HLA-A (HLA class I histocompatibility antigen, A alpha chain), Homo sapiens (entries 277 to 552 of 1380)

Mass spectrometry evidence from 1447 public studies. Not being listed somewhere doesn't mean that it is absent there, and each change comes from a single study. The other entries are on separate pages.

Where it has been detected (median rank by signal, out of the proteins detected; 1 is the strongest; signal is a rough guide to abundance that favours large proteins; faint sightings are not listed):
MEG-01 cells	#700 of 7300 (2 studies, 170 to 1200)
epiretinal membrane	#280 of 1200 (1 study)
gastric cancer cell lines	#720 of 7500 (1 study)
aortic valve	#520 of 3800 (1 study)
HFF-1 cells	#580 of 4700 (4 studies, 220 to 710)
BEAS-2B cells	#420 of 2500 (3 studies, 360 to 770)
THP-1 macrophages	#590 of 4800 (10 studies, middle half 500 to 770)
abdominal aorta	#210 of 600 (1 study)
pancreatic stellate cells	#550 of 4200 (1 study)
HMEC-1 cells	#490 of 3300 (1 study)
IMR-90 cells	#740 of 7500 (1 study)
T-ALL cells	#590 of 4800 (2 studies, 380 to 810)
UPMD2 cells	#480 of 3200 (1 study)
paraganglioma	#510 of 3500 (1 study)
OCI-AML2 cells	#630 of 5200 (2 studies, 140 to 1100)
EBC-1 cells	#610 of 5000 (2 studies, 300 to 930)
HK-2 cells (Homo sapiens with Severe acute respiratory syndrome coronavirus 2)	#570 of 4300 (1 study)
HCT-15 cells	#670 of 5900 (2 studies, 410 to 930)
thyroid gland	#550 of 4000 (3 studies, 240 to 550)
skin	#510 of 3400 (11 studies, middle half 290 to 830)
luminal progenitor cells	#670 of 5800 (1 study)
bone marrow plasma cells	#620 of 4900 (2 studies, 170 to 1100)
cultured cancer cells	#800 of 8300 (1 study)
pancreatic tumor stroma	#380 of 1900 (1 study)
skin-derived mast cells	#570 of 4100 (1 study)
leukocytes	#260 of 880 (1 study)
MRC-5 cells (Homo sapiens with Simian adenovirus Y25 with Severe acute respiratory syndrome coronavirus 2)	#690 of 5900 (1 study)
hTERT-BJ-5ta fibroblasts	#430 of 2300 (1 study)
naive T cells	#660 of 5400 (1 study)
KARPAS-45 cells	#520 of 3400 (1 study)
mitral valve	#390 of 1900 (2 studies, 370 to 410)
umbilical vein endothelial cells	#660 of 5400 (5 studies, 220 to 1600)
mural thrombus	#380 of 1700 (1 study)
intracellular in epithelial cells (Pseudomonas aeruginosa with Homo sapiens)	#590 of 4200 (1 study)
dermal microvascular endothelial cells	#750 of 6700 (2 studies, 330 to 1200)
skull	#600 of 4200 (2 studies, 500 to 700)
pancreatic ductal adenocarcinoma cells	#350 of 1400 (1 study)
DAOY cells	#710 of 5900 (2 studies, 370 to 1000)
myotubes	#560 of 3700 (2 studies, 340 to 780)
endometrium	#580 of 4000 (1 study)
ALL-SIL cells	#540 of 3300 (1 study)
gastric tumor tissue	#360 of 1500 (1 study)
CCRF-CEM cells	#570 of 3600 (1 study)
alveoli	#350 of 1400 (1 study)
PLB-985 cells	#720 of 5900 (1 study)
Capan-2 cells	#570 of 3700 (2 studies, 400 to 750)
femoral artery	#570 of 3600 (1 study)
cerebral thrombus	#220 of 530 (1 study)
HPAC cells	#470 of 2400 (1 study)
melanoma	#820 of 7300 (3 studies, 320 to 1600)
cortex-derived Silk-Ovarioids	#230 of 580 (1 study)
dental pulp stem cells	#640 of 4400 (1 study)
SF188 cells	#510 of 2800 (1 study)
liver	#670 of 4700 (21 studies, middle half 530 to 850)
CaOV3 cells	#700 of 5000 (1 study)
SW1990 cells	#830 of 7000 (1 study)
3D intestinal model	#320 of 1100 (1 study)
fibroblasts	#820 of 6800 (5 studies, 64 to 2300)
PEO1 cells	#790 of 6300 (1 study)
iPSC-derived microglia	#800 of 6500 (3 studies, 640 to 2700)
glioblastoma	#570 of 3200 (7 studies, 400 to 1500)
kidney tubulointerstitium	#830 of 6800 (1 study)
medulloblastoma tumor	#920 of 8300 (1 study)
MNT-1 cells	#770 of 5800 (2 studies, 250 to 1300)
lung airway cells	#390 of 1500 (1 study)
NCI-H1975 cells	#760 of 5500 (2 studies, 680 to 840)
MV4-11 cells	#840 of 6700 (5 studies, 280 to 1500)
iPSC-derived endothelial cells	#840 of 6700 (1 study)
bronchoalveolar lavage fluid	#450 of 1900 (4 studies, 290 to 1400)
AML blasts	#780 of 5800 (2 studies, 370 to 1200)
terminal ileum	#400 of 1500 (1 study)
lung	#590 of 3200 (10 studies, middle half 320 to 890)
T24 cells	#780 of 5700 (3 studies, 750 to 3300)
SW620 cells	#740 of 5000 (6 studies, 640 to 2900)
olfactory mucosa	#610 of 3300 (1 study)
SW480 cells	#850 of 6500 (9 studies, middle half 720 to 990)
pancreatic neuroendocrine neoplasm	#880 of 7000 (1 study)
tumor pericytes	#790 of 5600 (1 study)
BPH1 cells	#420 of 1600 (1 study)
colon organoids	#610 of 3300 (3 studies, 500 to 730)
pancreatic stroma	#770 of 5300 (1 study)
NUGC-4 cells	#510 of 2300 (1 study)
medulla-derived Silk-Ovarioids	#260 of 580 (1 study)
pancreatic islets	#730 of 4700 (3 studies, 700 to 940)
glioblastoma stem cells	#580 of 2900 (2 studies, 79 to 1100)
CHLA-266 cells	#560 of 2700 (1 study)
SK-MEL-147 cells	#960 of 8000 (1 study)
H4 neuroglioma cells	#640 of 3500 (1 study)
ovarian carcinoma	#720 of 4400 (1 study)
PC-3 cells	#870 of 6400 (9 studies, middle half 490 to 2500)
GP2d cells	#850 of 6200 (1 study)
intestinal epithelial cell monolayers	#800 of 5500 (1 study)
right atrial appendage	#680 of 3900 (1 study)
skeletal muscle myotubes	#640 of 3400 (2 studies, 420 to 850)
HPAF-II cells	#570 of 2700 (3 studies, 380 to 1100)
NT2 cells	#850 of 6100 (2 studies, 820 to 890)
HCA2 fibroblasts	#480 of 2000 (1 study)
giant cell tumor of bone cells	#920 of 7000 (1 study)
HMC3 cells	#990 of 8100 (2 studies, 420 to 1600)
HaCaT cells	#610 of 3000 (8 studies, middle half 400 to 750)
HPDE cells	#560 of 2500 (1 study)
hepatocyte spheroids	#620 of 3200 (3 studies, 310 to 1200)
blastocyst	#840 of 5800 (1 study)
hepatocyte-like cells	#640 of 3300 (1 study)
BJ fibroblasts	#560 of 2500 (1 study)
Jurkat cells	#890 of 6300 (16 studies, middle half 680 to 1200)
placenta barrier model	#940 of 7000 (1 study)
HBEC3-KT cells	#760 of 4600 (1 study)
epithelium overlying fibroblastic foci	#570 of 2500 (1 study)
testicular peritubular cells	#570 of 2600 (2 studies)
HPNE cells	#800 of 4900 (1 study)
HEL92.1.7 cells	#860 of 5800 (1 study)
HepG2 cells	#890 of 6200 (19 studies, middle half 660 to 1100)
tumor	#900 of 6200 (1 study)
synovial fibroblasts	#730 of 4100 (2 studies, 480 to 980)
appendix	#510 of 2000 (1 study)
kidney	#670 of 3400 (6 studies, 230 to 1100)
WI-38 cells	#580 of 2500 (1 study)
A549-ACE2 cells (Homo sapiens with Severe acute respiratory syndrome-related coronavirus)	#870 of 5700 (1 study)
breast	#550 of 2300 (6 studies, 460 to 1600)
epithelial cells	#620 of 2900 (1 study)
lentoid bodies	#1100 of 8700 (1 study)
nasal mucosa	#570 of 2400 (2 studies, 370 to 770)
visceral adipose tissue	#560 of 2300 (3 studies, 490 to 690)
bronchial epithelial cells (Homo sapiens with Severe acute respiratory syndrome coronavirus 2)	#860 of 5400 (1 study)
adipose-derived stem cells	#650 of 3100 (1 study)
A549 cells (Homo sapiens with Influenza A virus)	#1100 of 8600 (3 studies, 750 to 3600)
intestinal organoids	#400 of 1200 (2 studies, 360 to 450)
neutrophils	#630 of 2900 (5 studies, 520 to 1200)
alveolar type 2 epithelial cells	#600 of 2600 (1 study)
internal thoracic artery endothelial cells	#650 of 3000 (1 study)
muscle-tendon tissue	#660 of 3000 (1 study)
surgical drain fluid	#490 of 1700 (1 study)
GSC456 glioblastoma stem cells	#1000 of 7000 (1 study)
bronchial epithelial cells (Homo sapiens with Severe acute respiratory syndrome-related coronavirus)	#890 of 5400 (1 study)
subcutaneous adipose tissue	#670 of 3100 (4 studies, 490 to 1000)
UPMM2 cells	#660 of 3000 (1 study)
CHP-212 cells	#530 of 1900 (1 study)
aqueous humor	#440 of 1300 (2 studies, 59 to 820)
2-cell embryo	#960 of 6100 (1 study)
TT cells	#1100 of 8100 (1 study)
HFFF2 cells	#1000 of 6700 (1 study)
microglia	#1100 of 7200 (1 study)
thymus	#690 of 3100 (1 study)
glioblastoma tumor	#700 of 3100 (1 study)
upper respiratory tract swabs (Homo sapiens with Severe acute respiratory syndrome coronavirus 2)	#440 of 1200 (1 study)
adipose tissue mast cells	#690 of 3000 (1 study)
blood plasma	#330 of 670 (9 studies, middle half 300 to 360)
low-grade serous ovarian carcinoma cell lines	#940 of 5500 (1 study)
U2OS cells	#890 of 5000 (15 studies, middle half 570 to 2000)
Caki-1 cells	#590 of 2200 (3 studies, 480 to 620)
3D intestinal model (Homo sapiens with Entamoeba histolytica)	#450 of 1200 (1 study)
HT-29 cells	#1100 of 7100 (6 studies, 860 to 1300)
WM-266-4 cells	#630 of 2500 (1 study)
ECRF24 cells	#740 of 3300 (1 study)
iPSC-derived astrocytes (Homo sapiens with JC polyomavirus)	#1100 of 7600 (1 study)
T-REx-293 cells	#1100 of 7100 (2 studies, 1000 to 1100)
skin mast cells	#690 of 2900 (1 study)
HFFF-TERT fibroblasts (Homo sapiens with human cytomegalovirus)	#980 of 5800 (1 study)
SNU-423 cells	#1000 of 6600 (1 study)
carotid atherosclerotic plaque	#710 of 3000 (2 studies, 480 to 940)
bladder cancer cell lines	#900 of 4900 (1 study)
PC-3 and PC-3M cells	#660 of 2600 (1 study)
spleen	#740 of 3200 (1 study)
HFFF-TERT fibroblasts (Homo sapiens with Vaccinia virus)	#1100 of 6900 (2 studies, 1000 to 1100)
bronchial epithelial cells	#790 of 3600 (2 studies, 760 to 820)
skin fibroblasts	#830 of 3900 (8 studies, middle half 470 to 1500)
limbal epithelial stem cells	#850 of 4100 (1 study)
lung adenocarcinoma cells	#990 of 5600 (3 studies, 170 to 1600)
articular chondrocytes	#840 of 4000 (2 studies, 320 to 1400)
pancreatic β-like cell spheroids	#640 of 2400 (1 study)
NCI-H929 cells	#1200 of 8500 (1 study)
meningioma	#530 of 1600 (2 studies, 510 to 560)
kidney cortex	#800 of 3600 (2 studies, 340 to 1300)
meninges	#700 of 2800 (2 studies, 480 to 920)
OMM2.5 cells	#780 of 3400 (1 study)
T2 cells	#920 of 4700 (1 study)
myocardium	#710 of 2800 (1 study)
thrombus	#560 of 1800 (2 studies, 150 to 980)
gastric tumor stroma	#530 of 1500 (1 study)
ARPE-19 cells	#1100 of 6600 (2 studies, 720 to 1500)
CHME3 cells	#840 of 3800 (1 study)
NCI-H838 cells	#760 of 3100 (1 study)
esophageal epithelium	#680 of 2500 (1 study)
MDA-MB-468 cells	#1000 of 5400 (4 studies, 170 to 2000)
A375R cells	#1000 of 5600 (1 study)
fibroblasts (Homo sapiens with Murine respirovirus)	#1200 of 7300 (1 study)
MCF10A cells	#1100 of 6300 (7 studies, 500 to 2800)
lung microvascular endothelial cells	#930 of 4600 (1 study)
metastatic tumor	#630 of 2100 (1 study)
chronic lymphocytic leukemia cells	#850 of 3800 (3 studies, 290 to 940)
interventricular septum	#1000 of 5400 (1 study)
blood serum	#320 of 540 (2 studies, 280 to 370)
lymphoma cell lines	#1300 of 9100 (1 study)
induced hepatocytes	#1100 of 5900 (1 study)
iPSC-derived myoblasts	#1100 of 5700 (1 study)
astrocytes (Homo sapiens with Severe acute respiratory syndrome coronavirus 2)	#1000 of 5600 (1 study)
SQ20B cells	#800 of 3200 (1 study)
MDA-MB-415 cells	#890 of 4000 (1 study)
fibroblasts (Homo sapiens with Human betaherpesvirus 5)	#1200 of 6900 (1 study)
exocrine pancreas	#1100 of 5800 (2 studies, 920 to 1200)
SUM159PT cells	#1000 of 5600 (6 studies, 94 to 1600)
iPSC-derived macrophages	#950 of 4500 (4 studies, 840 to 1500)
brown adipocytes	#780 of 3100 (1 study)
HFFF-TERT fibroblasts	#1200 of 6900 (2 studies, 1000 to 1300)
myospheres	#700 of 2500 (1 study)
umbilical cord blood	#660 of 2200 (1 study)
left ventricle myocardium	#750 of 2700 (2 studies, 600 to 900)
astrocytes (Homo sapiens with Human immunodeficiency virus 1 with Severe acute respiratory syndrome coronavirus 2)	#1100 of 5600 (1 study)
SCC13 cells	#940 of 4400 (1 study)
sural nerve	#440 of 920 (1 study)
pelvis bone marrow	#1100 of 5500 (1 study)
786-O cells	#480 of 1100 (2 studies, 140 to 810)
22Rv1 cells	#1000 of 5100 (3 studies, 410 to 3800)
heart	#860 of 3500 (4 studies, 620 to 1000)
LN-18 cells	#690 of 2300 (1 study)
brainstem	#920 of 4000 (1 study)
diffuse intrinsic pontine glioma cells	#750 of 2600 (1 study)
MIA PaCa-2 cells	#1000 of 5100 (11 studies, middle half 920 to 1600)
pancreas	#1100 of 5400 (4 studies, 430 to 1800)
patient-derived glioblastoma cells	#940 of 4100 (1 study)
OCI-AML3 cells	#970 of 4300 (3 studies, 500 to 1400)
U937 cells	#1100 of 5400 (6 studies, 530 to 2200)
liver spheroids	#920 of 3700 (2 studies, 850 to 980)
CD4+CCR6+ T cells	#1100 of 5000 (1 study)
HCT116 cells	#1100 of 5100 (30 studies, middle half 720 to 1300)
vertebra bone marrow	#1100 of 5400 (1 study)
ERα-CALUX cells	#1100 of 4700 (1 study)
small intestine epithelium	#460 of 890 (1 study)
THP-1 cells (Homo sapiens with Semliki Forest virus)	#1100 of 4900 (1 study)
honeycomb cyst airway	#920 of 3500 (1 study)
A375 cells	#1200 of 5900 (14 studies, middle half 1000 to 1400)
coronary artery smooth muscle cells	#940 of 3600 (2 studies, 520 to 1300)
H1299 cells	#1300 of 7300 (3 studies, 1100 to 1600)
fibroblastic foci	#700 of 2000 (2 studies, 390 to 1000)
NB1 cells	#1400 of 8300 (2 studies, 650 to 2200)
low-density neutrophils	#890 of 3200 (1 study)
EA.hy926 cells	#1400 of 7900 (2 studies, 1200 to 1600)
infrarenal aorta	#760 of 2300 (1 study)
iris	#830 of 2800 (1 study)
Expi293F cells	#920 of 3400 (1 study)
SU-DIPGXIII cells	#810 of 2600 (1 study)
bile	#720 of 2000 (2 studies, 510 to 920)
tear fluid	#830 of 2700 (4 studies, 520 to 1600)
liver microtissues	#580 of 1300 (1 study)
Huh7 xenograft tumor (Homo sapiens with Mus musculus)	#1100 of 4400 (1 study)
NALM-6 cells	#1500 of 8100 (1 study)
induced pluripotent stem cells	#1400 of 7300 (18 studies, middle half 940 to 2100)
QH cells	#970 of 3500 (1 study)
placental villi (Homo sapiens with Zika virus)	#930 of 3200 (1 study)
SUIT-2.028 cells	#690 of 1700 (1 study)
JSQ-3 cells	#940 of 3300 (1 study)
SW48 cells	#960 of 3400 (1 study)
NCI-H292 cells	#740 of 2000 (1 study)
Calu-3 cells	#1400 of 7400 (2 studies, 510 to 2400)
blood platelets	#950 of 3200 (3 studies, 280 to 1200)
LS174T cells	#1200 of 4700 (2 studies, 930 to 1400)
hippocampal graft (Homo sapiens with Mus musculus)	#1500 of 7600 (1 study)
OVCAR-8 cells	#1300 of 6000 (3 studies, 380 to 1400)
prostate	#850 of 2500 (4 studies, 390 to 1400)
skull bone marrow	#1100 of 4300 (1 study)
H1688 cells	#790 of 2200 (1 study)
right ventricle myocardium	#870 of 2600 (1 study)
Huh1 cells	#1300 of 5900 (2 studies, 1200 to 1400)
SK-N-SH cells (Homo sapiens with Japanese encephalitis virus)	#960 of 3200 (1 study)
HEK293 cells	#1300 of 6000 (40 studies, middle half 900 to 2100)
hTERT RPE-1 cells	#1500 of 7100 (3 studies, 810 to 3700)
inner limiting membrane	#450 of 670 (1 study)
PANC-1 and stellate cell co-culture	#790 of 2000 (1 study)
NCI-H1650 cells	#1000 of 3300 (1 study)
primary hepatocytes	#1300 of 5400 (2 studies, 700 to 1900)
gingival crevicular fluid (Homo sapiens with microbial community)	#880 of 2500 (1 study)
sputum	#900 of 2600 (1 study)
HBLAK cells	#870 of 2400 (1 study)
LGG275 astrocytoma cells	#1300 of 5300 (1 study)
OKF6/TERT1 cells	#1100 of 4100 (1 study)